PHISTb domain-containing RESA-like protein 1 (PF3D7_0201600) in Plasmodium falciparum [O96121]

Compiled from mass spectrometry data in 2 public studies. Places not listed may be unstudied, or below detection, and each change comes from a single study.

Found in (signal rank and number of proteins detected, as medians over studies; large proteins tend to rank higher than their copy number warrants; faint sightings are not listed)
• gametocytes [no. 1600 of 4300 (1 study)]
• asexual blood stage (Plasmodium falciparum with Homo sapiens) [no. 2700 of 5900 (1 study)]
• cultured cells [no. 2400 of 4100 (1 study)]